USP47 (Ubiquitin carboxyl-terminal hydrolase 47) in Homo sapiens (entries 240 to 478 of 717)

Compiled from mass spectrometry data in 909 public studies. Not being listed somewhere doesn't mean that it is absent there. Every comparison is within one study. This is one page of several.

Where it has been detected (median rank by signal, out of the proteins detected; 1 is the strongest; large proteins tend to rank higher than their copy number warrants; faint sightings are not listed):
• right atrial appendage	no. 1700 of 3900 (1 study)
• low-grade serous ovarian carcinoma cell lines	no. 2000 of 5500 (1 study)
• THP-1 cells (Homo sapiens with Semliki Forest virus)	no. 1900 of 4900 (1 study)
• iPSC-derived neurons	no. 2300 of 6900 (5 studies, 1100 to 3200)
• glioma stem cells	no. 2300 of 7000 (3 studies, 1900 to 5900)
• embryonic stem cells	no. 2500 of 8100 (4 studies, 1800 to 4900)
• double-positive cells	no. 2100 of 5800 (1 study)
• lymphoma cell lines	no. 2700 of 9100 (1 study)
• perirhinal cortex	no. 1900 of 4900 (1 study)
• EOL-1 cells	no. 2100 of 5900 (1 study)
• SK-BR-3 cells	no. 2100 of 5600 (3 studies, 1500 to 2700)
• pericytes	no. 2200 of 6500 (1 study)
• SKM-1 cells	no. 2200 of 6000 (1 study)
• bone marrow mesenchymal stromal cells	no. 2100 of 5800 (1 study)
• cervical squamous cell carcinoma cells	no. 2200 of 6300 (1 study)
• iPSC-derived podocytes	no. 1600 of 3400 (1 study)
• WaGa cells (Homo sapiens with Merkel cell polyomavirus)	no. 1800 of 4200 (1 study)
• blood neutrophils	no. 1800 of 3900 (6 studies, 1400 to 2400)
• ARPE-19 cells	no. 2300 of 6600 (2 studies, 1700 to 2900)
• hepatic progenitor cells	no. 1600 of 3400 (1 study)
• HUVEC	no. 2300 of 6500 (5 studies, 1200 to 2800)
• KG-1a cells	no. 2200 of 6000 (1 study)
• pericytes (Homo sapiens with Human immunodeficiency virus 1 with Severe acute respiratory syndrome coronavirus 2)	no. 2300 of 6500 (1 study)
• breast tumor	no. 2000 of 4900 (3 studies, 1700 to 2200)
• MO3.13 cells	no. 1600 of 3200 (1 study)
• SaOS-2 cells	no. 2400 of 7000 (1 study)
• granulosa cells	no. 1900 of 4600 (3 studies, 1700 to 2500)
• OVSAHO cells	no. 2000 of 5000 (1 study)
• temporal cortex	no. 2000 of 4800 (2 studies, 360 to 3600)
• synovial fibroblasts	no. 2200 of 6000 (1 study)
• A549 cells (Homo sapiens with Influenza A virus)	no. 2400 of 7100 (4 studies, 2300 to 3700)
• HLE-B3 cells	no. 2000 of 4600 (1 study)
• neutrophils	no. 1600 of 3100 (4 studies, 570 to 2500)
• adipose tissue mast cells	no. 1600 of 3000 (1 study)
• THP-1 cells	no. 2200 of 5900 (13 studies, middle half 1500 to 2400)
• dermal microvascular endothelial cells	no. 2400 of 6700 (2 studies, 1600 to 3200)
• RPMI-8226 cells	no. 2300 of 6200 (2 studies, 1200 to 3400)
• Caco-2 cells (Homo sapiens with Severe acute respiratory syndrome coronavirus 2)	no. 2100 of 5100 (4 studies, 1500 to 2800)
• VCaP cells	no. 2300 of 6300 (2 studies, 1800 to 2900)
• H1792 cells	no. 1600 of 2900 (1 study)
• KARPAS-45 cells	no. 1700 of 3400 (1 study)
• neurons	no. 2200 of 5800 (1 study)
• WM239A cells	no. 2500 of 7200 (1 study)
• prostate tumor orthograft (Homo sapiens with Mus musculus)	no. 1600 of 3100 (1 study)
• articular chondrocytes	no. 2500 of 7200 (1 study)
• HFF-1 cells	no. 2000 of 4700 (4 studies, 1800 to 3000)
• primary hepatocytes	no. 2200 of 5400 (2 studies, 2100 to 2300)
• T47D cells	no. 2200 of 5600 (5 studies, 830 to 2800)
• AML blasts	no. 2300 of 5800 (2 studies, 1200 to 3300)
• melanoma	no. 2600 of 7400 (2 studies, 2100 to 3000)
• ovarian tumor	no. 2600 of 7300 (3 studies, 2100 to 4300)
• MV4-11 cells	no. 2400 of 6700 (5 studies, 2300 to 3400)
• A549 cells	no. 2500 of 6900 (21 studies, middle half 1800 to 2800)
• organotypic epidermis	no. 2400 of 6700 (1 study)
• metastatic pancreatic ductal adenocarcinoma tumor	no. 2500 of 7000 (1 study)
• kidney cortex	no. 2400 of 6200 (1 study)
• SET-2 cells	no. 2300 of 5900 (1 study)
• skeletal muscle myotubes	no. 1800 of 3400 (2 studies, 1500 to 2000)
• Mast97 cells	no. 2800 of 8700 (1 study)
• liver	no. 2100 of 4900 (15 studies, middle half 1600 to 2700)
• ALL-SIL cells	no. 1700 of 3300 (1 study)
• MCF-7 cells	no. 2500 of 6900 (15 studies, middle half 2000 to 3600)
• astrocytes (Homo sapiens with Severe acute respiratory syndrome coronavirus 2)	no. 2300 of 5600 (1 study)
• umbilical cord blood	no. 1400 of 2200 (1 study)
• H460 cells	no. 2500 of 6500 (1 study)
• PC-3 cells	no. 2300 of 5800 (10 studies, middle half 1800 to 2800)
• CD8+ CAR-T cells	no. 2400 of 6400 (1 study)
• Caki-1 cells	no. 1800 of 3400 (1 study)
• left ventricle	no. 2300 of 5600 (4 studies, 1800 to 2800)
• MAST109 cells	no. 2900 of 8700 (1 study)
• vertebra bone marrow	no. 2300 of 5400 (1 study)
• KMS-34 cells	no. 2100 of 4700 (1 study)
• RPE1 cells	no. 2200 of 5100 (2 studies, 1500 to 2900)
• KURAMOCHI cells	no. 2200 of 5100 (1 study)
• iPSC-derived macrophages	no. 2600 of 7200 (2 studies, 2500 to 2700)
• SW620 cells	no. 2500 of 6700 (4 studies, 1800 to 2900)
• pancreatic cancer cells	no. 2600 of 7000 (2 studies, 2200 to 3000)
• Patu-T cells	no. 1600 of 2800 (1 study)
• meibomian gland carcinoma cells	no. 1900 of 3800 (1 study)
• CD8+ T cells	no. 1600 of 2800 (2 studies, 1600 to 1700)
• Calu-3 cells (Homo sapiens with Severe acute respiratory syndrome coronavirus 2)	no. 2700 of 7400 (4 studies, 1200 to 3300)
• U937 cells	no. 2400 of 6100 (4 studies, 1300 to 3200)
• SH-SY5Y cells	no. 2700 of 7500 (12 studies, middle half 2000 to 3200)
• EGI-1 cells	no. 2400 of 5800 (1 study)
• MM6 cells	no. 2400 of 5900 (1 study)
• OE33 cells	no. 2300 of 5500 (1 study)
• bone marrow stromal stem cells	no. 1900 of 3700 (1 study)
• SW480 cells	no. 2700 of 7400 (6 studies, 1600 to 3600)
• skin	no. 2300 of 5200 (3 studies, 1900 to 2500)
• lung	no. 2400 of 5800 (5 studies, 1900 to 3700)
• hepatocyte-like cells	no. 1800 of 3300 (1 study)
• hippocampal graft (Homo sapiens with Mus musculus)	no. 2800 of 7600 (1 study)
• skin organoid epidermis	no. 2700 of 7100 (1 study)
• Caco-2 cells	no. 2300 of 5200 (5 studies, 1200 to 2800)
• skeletal muscle	no. 1800 of 3200 (7 studies, 800 to 3100)
• blastocyst	no. 2400 of 5800 (1 study)
• PEER cells	no. 1800 of 3400 (1 study)
• HEK293 cells	no. 2700 of 7000 (33 studies, middle half 2100 to 3400)
• colon organoids	no. 2300 of 5400 (2 studies, 1100 to 3600)
• brain	no. 2400 of 5700 (2 studies, 2400 to 2500)
• SK-N-BE(2) cells	no. 2600 of 6600 (2 studies, 2300 to 2800)
• OCI-AML5 cells	no. 2400 of 5900 (1 study)
• HBEC3-KT cells	no. 2200 of 4600 (1 study)
• PSN1 cells	no. 3000 of 8900 (1 study)
• cultured cancer cells	no. 2900 of 8300 (1 study)
• prostate cancer cells	no. 2900 of 8400 (2 studies, 2700 to 3100)
• ML-2 cells	no. 2400 of 5800 (1 study)
• breast	no. 2600 of 6600 (2 studies)
• KG-1 cells	no. 2500 of 6000 (1 study)
• RS4;11 cells	no. 2500 of 5800 (1 study)
• MNT-1 cells	no. 2400 of 5800 (2 studies, 1900 to 2900)
• H4 cells	no. 2300 of 5100 (1 study)
• 293T cells (Homo sapiens with Severe acute respiratory syndrome coronavirus 2)	no. 2800 of 7600 (1 study)
• SiHa cells (Homo sapiens with Human papillomavirus type 16)	no. 2000 of 3900 (1 study)
• astrocytes	no. 2400 of 5600 (1 study)
• P12-ICHIKAWA cells	no. 1900 of 3300 (1 study)
• MIA PaCa-2 cells	no. 2500 of 6100 (7 studies, 1600 to 3400)
• ACHN cells	no. 1900 of 3400 (1 study)
• A549 cells (Homo sapiens with Human adenovirus C serotype 5)	no. 2400 of 5600 (1 study)
• bronchial epithelial cells	no. 2400 of 5500 (1 study)
• macrophages	no. 2000 of 3900 (1 study)
• SD-1 cells	no. 2500 of 5700 (1 study)
• EA.hy926 cells	no. 2900 of 7900 (2 studies, 2600 to 3200)
• ERα-CALUX cells	no. 2200 of 4700 (1 study)
• 293T cells	no. 2800 of 7600 (1 study)
• patient-derived tumoroids	no. 2700 of 6600 (1 study)
• iPSC-derived cardiac cells	no. 2700 of 6800 (1 study)
• RMG-1 cells	no. 1600 of 2500 (1 study)
• enteroids	no. 2600 of 6300 (1 study)
• brain organoids (Homo sapiens with Oropouche virus)	no. 2400 of 5200 (1 study)
• astrocytes (Homo sapiens with Human immunodeficiency virus 1 with Severe acute respiratory syndrome coronavirus 2)	no. 2500 of 5600 (1 study)
• colon	no. 2200 of 4600 (4 studies, 1900 to 4000)
• dermal fibroblasts	no. 2500 of 5700 (8 studies, middle half 2200 to 3000)
• HepG2 cells	no. 2900 of 7700 (13 studies, middle half 2500 to 3600)
• hepatocytes	no. 2200 of 4300 (6 studies, 1500 to 3100)
• trigeminal ganglion	no. 1600 of 2300 (1 study)
• iPSC-derived midbrain dopaminergic neurons	no. 2700 of 6800 (2 studies, 1800 to 3600)
• H9 embryonic stem cells	no. 2200 of 4600 (1 study)
• Huh1 cells	no. 2500 of 5900 (2 studies, 1500 to 3500)
• LOUCY cells	no. 2000 of 3600 (1 study)
• colon mucosa	no. 2200 of 4600 (2 studies, 1900 to 2600)
• SNU-387 cells	no. 2600 of 6300 (2 studies, 1500 to 3800)
• H441 cells	no. 2900 of 7700 (2 studies, 2300 to 3500)
• MelJuSo cells	no. 2700 of 6700 (1 study)
• adrenal gland	no. 2800 of 6900 (2 studies, 2700 to 2900)
• teratoma	no. 1900 of 3400 (1 study)
• HPB-ALL cells	no. 1900 of 3200 (1 study)
• hepatocyte spheroids	no. 2000 of 3400 (2 studies, 1800 to 2100)
• OVCAR-8 cells	no. 2700 of 6300 (2 studies, 2000 to 3300)
• iPSC-derived astrocytes	no. 2800 of 6800 (4 studies, 1300 to 4400)
• bronchial epithelial cells (Homo sapiens with Severe acute respiratory syndrome-related coronavirus)	no. 2500 of 5400 (1 study)
• bronchial epithelial cells (Homo sapiens with Severe acute respiratory syndrome coronavirus 2)	no. 2500 of 5400 (1 study)
• intestinal organoid monolayers (Homo sapiens with microbial community)	no. 2700 of 6300 (1 study)
• intermediate monocytes	no. 2200 of 4100 (1 study)
• bone marrow plasma cells	no. 2600 of 5900 (1 study)
• stem cell-derived cerebral organoids	no. 2500 of 5600 (1 study)
• Burkitt lymphoma tumor	no. 2400 of 4900 (1 study)
• diffuse intrinsic pontine glioma cells	no. 2200 of 4100 (1 study)
• hematopoietic stem cells	no. 2000 of 3500 (1 study)
• skeletal muscle fibers	no. 1700 of 2400 (2 studies)
• MCF10A cells	no. 2900 of 7200 (5 studies, 1500 to 4000)
• 22Rv1 cells	no. 2600 of 6000 (5 studies, 2000 to 3700)
• Mono-Mac-6 cells	no. 2600 of 6000 (1 study)
• induced regulatory T cells	no. 2000 of 3500 (1 study)
• MOLM-13 cells	no. 2600 of 5800 (3 studies, 2200 to 2700)
• HFF-1 cells (Homo sapiens with Monkeypox virus)	no. 1900 of 3000 (1 study)
• trophectoderm stem cells	no. 1900 of 3000 (1 study)
• CCRF-CEM cells	no. 2100 of 3600 (1 study)
• T cells	no. 2200 of 4000 (5 studies, 1500 to 2300)
• UT-7 cells	no. 2600 of 5900 (1 study)
• brain microvascular endothelial cells	no. 2400 of 4900 (5 studies, 2000 to 2500)
• HEK293T cells	no. 2700 of 6000 (30 studies, middle half 2100 to 3500)
• HFF-1 cells (Homo sapiens with Human betaherpesvirus 5)	no. 2500 of 5100 (1 study)
• Huh7 cells (Homo sapiens with SARS coronavirus)	no. 2800 of 6500 (1 study)
• HCT116 cells	no. 2800 of 6700 (16 studies, middle half 2400 to 3700)
• pancreatic ductal adenocarcinoma xenograft (Homo sapiens with Mus musculus)	no. 1800 of 2800 (1 study)
• MM.1S cells	no. 2700 of 5900 (7 studies, 630 to 3400)
• MOLT-16 cells	no. 2000 of 3400 (1 study)
• mobilized peripheral blood CD34+ cells	no. 3200 of 8300 (1 study)
• MEG-01 cells	no. 3000 of 7300 (2 studies, 1100 to 4900)
• Huh7 cells	no. 3000 of 7500 (8 studies, middle half 2400 to 4000)
• OPM-2 cells	no. 3200 of 8100 (1 study)
• SU.86.86 cells	no. 3100 of 7900 (1 study)
• WPMY-1 cells	no. 2000 of 3100 (1 study)
• RPTEC/TERT1 cells	no. 2000 of 3300 (2 studies, 1800 to 2300)
• exocrine pancreas	no. 2700 of 5800 (2 studies, 2600 to 2800)
• RCC4 cells	no. 2800 of 6300 (1 study)
• U251 cells	no. 2900 of 6600 (2 studies, 2800 to 2900)
• cerebellum	no. 2200 of 3700 (4 studies, 2000 to 2500)
• MKL-1 cells (Homo sapiens with Merkel cell polyomavirus)	no. 2200 of 3900 (1 study)
• PANC-1 cells	no. 3000 of 7200 (4 studies, 1300 to 3800)
• leukemic stem/progenitor cells	no. 3100 of 7800 (1 study)
• glioblastoma tumor	no. 2000 of 3100 (1 study)
• NB4 cells	no. 2700 of 6000 (1 study)
• fibroblasts (Homo sapiens with Human betaherpesvirus 5)	no. 2900 of 6900 (1 study)
• conventional CD4+ T cells	no. 1900 of 3000 (1 study)
• CD4+ CAR-T cells	no. 2600 of 5100 (1 study)
• olfactory bulb	no. 2000 of 3000 (2 studies, 1800 to 2200)
• MD55A3 cells	no. 3200 of 7700 (1 study)
• activated CD4+ T cells	no. 2100 of 3400 (1 study)
• pelvis bone marrow	no. 2700 of 5500 (1 study)
• A1847 cells	no. 2400 of 4400 (1 study)
• dermal lymphatic endothelial cells	no. 2500 of 4600 (1 study)
• KCNR cells	no. 3400 of 8700 (1 study)
• HSB-2 cells	no. 2100 of 3300 (1 study)
• skin fibroblasts	no. 2300 of 4100 (7 studies, 1000 to 3100)
• regulatory T cells	no. 2000 of 3100 (1 study)
• DU145 cells	no. 2900 of 6200 (2 studies, 2800 to 2900)
• MDA-MB-415 cells	no. 2300 of 4000 (1 study)
• coronary artery smooth muscle cells	no. 2200 of 3600 (2 studies)
• HEL92.1.7 cells	no. 2800 of 5800 (1 study)
• PL-21 cells	no. 2800 of 5700 (1 study)
• Capan-2 cells	no. 2600 of 4900 (1 study)
• AGS cells	no. 2700 of 5300 (3 studies, 2500 to 3500)
• PeTa cells	no. 2300 of 3700 (1 study)
• cardiac organoids	no. 2700 of 5200 (2 studies, 2500 to 2900)
• KYSE-270 cells	no. 3400 of 8300 (1 study)
• C-28/I2 cells	no. 2300 of 3800 (1 study)
• urothelial tumoroids	no. 2300 of 3800 (1 study)
• myocardium	no. 2900 of 6000 (1 study)
• PLB-985 cells	no. 2900 of 5900 (1 study)
• QBI-293 cells	no. 3100 of 7000 (1 study)
• induced pluripotent stem cells	no. 3300 of 7800 (11 studies, middle half 2600 to 3600)
• SIG-M5 cells	no. 2900 of 5800 (1 study)
• UM-UC-3 cells	no. 2700 of 5200 (1 study)
• differentiated neurons	no. 2100 of 3200 (1 study)
• Huh7 cells (Homo sapiens with Severe acute respiratory syndrome coronavirus 2)	no. 3300 of 7600 (1 study)
• pelvis	no. 2800 of 5400 (1 study)
• skull bone marrow	no. 2500 of 4300 (1 study)
• A375 cells	no. 3000 of 6100 (11 studies, middle half 2400 to 3500)
• blood	no. 2200 of 3400 (1 study)
• substantia nigra	no. 2800 of 5200 (1 study)
• A431/CCKBR cells	no. 2300 of 3500 (1 study)
• H226 cells	no. 2100 of 3100 (1 study)
• umbilical vein endothelial cells	no. 2900 of 5900 (3 studies, 2300 to 3000)
• coronary artery endothelial cells	no. 2600 of 4800 (2 studies, 2600 to 2700)
• entorhinal cortex	no. 2700 of 4800 (1 study)
• Kasumi-1 cells	no. 2600 of 4500 (3 studies, 1000 to 3000)
• Calu-3 cells	no. 3300 of 7400 (2 studies)